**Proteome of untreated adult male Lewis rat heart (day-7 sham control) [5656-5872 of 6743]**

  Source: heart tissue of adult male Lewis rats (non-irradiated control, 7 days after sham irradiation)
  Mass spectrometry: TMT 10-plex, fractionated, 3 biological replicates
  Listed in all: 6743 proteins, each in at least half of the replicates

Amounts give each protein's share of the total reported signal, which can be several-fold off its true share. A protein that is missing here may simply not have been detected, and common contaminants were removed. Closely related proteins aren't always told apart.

Rank	Symbol	Abundance (ppm)
5656	Kcnj8	7.2
5657	Pno1	7.2
5658	Prelid2	7.2
5659	Cnot7	7.2
5660	Cdkn2c	7.2
5661	Scaf4	7.2
5662	Cdk12	7.2
5663	Gdap1	7.2
5664	Irf3	7.1
5665	Rab3il1	7.1
5666	Ltbp2	7.1
5667	Naa80	7.1
5668	Dcun1d2	7.1
5669	S100a16	7.1
5670	LOC681367	7.1
5671	Tmem88	7.1
5672	Chlsn	7.1
5673	Ppp1r14a	7.1
5674	Afg2b	7.1
5675	Alg9	7.1
5676	Rbm12b	7.1
5677	Dlg2	7.1
5678	Mitf	7.1
5679	Sap30bp	7.1
5680	Ubl3	7
5681	Cacul1	7
5682	Tmem209	7
5683	Elp5	7
5684	Klhdc3	7
5685	Prkd2	7
5686	Mmrn1	7
5687	Stxbp5	7
5688	Lyz1	7
5689	Rell1	7
5690	Cdk5rap2	7
5691	Nsmce2	7
5692	Mettl27	7
5693	C2cd2l	6.9
5694	St6galnac2	6.9
5695	Mvb12b	6.9
5696	Bcr	6.9
5697	Bms1	6.9
5698	Gla	6.9
5699	Unc119b	6.9
5700	Vamp8	6.9
5701	Taf7	6.9
5702	Snx13	6.9
5703	Cdadc1	6.9
5704	Map3k4	6.9
5705	Fam89b	6.9
5706	Noct	6.9
5707	P2rx5	6.9
5708	Rrn3	6.9
5709	Stx3	6.9
5710	Emb	6.9
5711	Ddx3	6.9
5712	Ns5atp4-ps3	6.9
5713	Npr3	6.9
5714	Tent4b	6.9
5715	Prkar2b	6.9
5716	Cdk17	6.9
5717	Tbxas1	6.9
5718	Slc29a2	6.9
5719	Arl5a	6.9
5720	Dhx57	6.8
5721	Cbfb	6.8
5722	Dync2h1	6.8
5723	Commd5	6.8
5724	Gtf3c2	6.8
5725	Park2	6.8
5726	Ocrl	6.8
5727	Txndc15	6.8
5728	Cd68	6.8
5729	Sfrp1	6.8
5730	Apbb1ip	6.8
5731	Utp18	6.8
5732	Sv2c	6.8
5733	Chrm2	6.8
5734	Rfk	6.8
5735	Sash1	6.7
5736	Cnksr1	6.7
5737	Noc3l	6.7
5738	Pcif1	6.7
5739	Selenof	6.7
5740	Polr1d	6.7
5741	Amotl2	6.7
5742	Nuak1	6.7
5743	Vnn3	6.7
5744	Sharpin	6.7
5745	Cep170b	6.7
5746	Slc18a2	6.7
5747	Frrs1	6.7
5748	Mcmbp	6.7
5749	Ppp1r16b	6.7
5750	Pdzrn3	6.7
5751	Med24	6.6
5752	Kpna5	6.6
5753	Schip1	6.6
5754	DMN	6.6
5755	Acvr1	6.6
5756	Plekhf2	6.6
5757	Prox1	6.6
5758	Cnpy4	6.6
5759	Fuca2	6.6
5760	Phkg2	6.6
5761	A2m	6.6
5762	Rpl7l1	6.6
5763	Tm9sf1	6.6
5764	Mcrs1	6.6
5765	Wdr41	6.6
5766	Hs2st1	6.6
5767	Kifc3	6.6
5768	Zc3h4	6.5
5769	Mx1	6.5
5770	Eif4enif1	6.5
5771	Hltf	6.5
5772	Rgs19	6.5
5773	Senp8	6.5
5774	Tnfaip8	6.5
5775	Megf6	6.5
5776	Qsox2	6.5
5777	Bod1	6.5
5778	Atm	6.5
5779	Nme6	6.5
5780	Rxrg	6.5
5781	Angptl2	6.5
5782	Ctdp1	6.5
5783	Q505I4	6.5
5784	Amz2	6.5
5785	Pgghg	6.5
5786	Grk6	6.5
5787	Gle1	6.5
5788	Ntaq1	6.5
5789	Tbc1d24	6.5
5790	Katnb1	6.4
5791	Dnttip1	6.4
5792	Fam102b	6.4
5793	Med16	6.4
5794	Arhgef10	6.4
5795	Plekhb2	6.4
5796	Ccm2	6.4
5797	Sppl2b	6.4
5798	Arhgap25	6.4
5799	LOC288526	6.4
5800	Strada	6.4
5801	Aig1	6.4
5802	Sidt2	6.4
5803	Grwd1	6.3
5804	Top3a	6.3
5805	Mvk	6.3
5806	Trim33	6.3
5807	Klhl21	6.3
5808	Fam174a	6.3
5809	Ccdc137	6.3
5810	Evl	6.3
5811	Ccnk	6.3
5812	Etfbkmt	6.3
5813	Exosc4	6.3
5814	LOC134478918	6.3
5815	Fbxo7	6.3
5816	Ryr3	6.2
5817	Suds3	6.2
5818	Ap3m2	6.2
5819	Setd2	6.2
5820	Ints6	6.2
5821	Clcn4	6.2
5822	Usp46	6.2
5823	Utp4	6.2
5824	Fzd1	6.2
5825	Dip2a	6.2
5826	Dnm3	6.2
5827	Hdac5	6.2
5828	Dennd1a	6.2
5829	Sp3	6.2
5830	Gls	6.2
5831	Tigar	6.2
5832	Mpzl1	6.2
5833	Col12a1	6.2
5834	Sft2d3	6.1
5835	Inpp5b	6.1
5836	Rassf8	6.1
5837	Llph	6.1
5838	Dnase1l1	6.1
5839	Phlda3	6.1
5840	Ugdh	6.1
5841	Tsen15	6.1
5842	Snx29	6.1
5843	Cdk13	6.1
5844	Erg28	6.1
5845	Borcs6	6.1
5846	Ccdc50	6.1
5847	Alg5	6.1
5848	Asf1a	6.1
5849	Tnfaip1	6.1
5850	Angptl3	6.1
5851	Tssc4	6.1
5852	Dstyk	6.1
5853	Uck2	6.1
5854	rCG_52671	6
5855	Alg6	6
5856	Os9	6
5857	Gtf2a2	6
5858	Mgme1	6
5859	Tcf25	6
5860	Arl10	6
5861	Slc33a1	6
5862	Nop10	6
5863	Phospho2	6
5864	Hcfc2	6
5865	Rbm28	6
5866	Creld2	6
5867	Zfyve26	6
5868	Idua	6
5869	Abhd13	6
5870	Prg2	5.9
5871	Usp33	5.9
5872	Gatm	5.9